MRRF Mitochondrial ribosome recycling factor in Chlorocebus sabaeus

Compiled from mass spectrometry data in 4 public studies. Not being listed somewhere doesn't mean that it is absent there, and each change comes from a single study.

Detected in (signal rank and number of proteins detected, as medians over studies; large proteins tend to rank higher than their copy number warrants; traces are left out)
Vero E6 cells (Chlorocebus sabaeus with Severe acute respiratory syndrome coronavirus 2); #1300 of 4400 (3 studies, 1100 to 3100)
COS-7 cells; #1800 of 7900 (1 study)
Vero E6 cells; #2900 of 5100 (2 studies, 2500 to 3200)